Homoglutamine

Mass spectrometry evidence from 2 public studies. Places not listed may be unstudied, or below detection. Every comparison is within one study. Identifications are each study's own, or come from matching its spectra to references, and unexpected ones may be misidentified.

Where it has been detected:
  seedling shoots (Arabidopsis thaliana)  1 study
  inflorescence (Arabidopsis thaliana)  1 study
  leaf (Arabidopsis thaliana)  1 study
  root (Arabidopsis thaliana)  1 study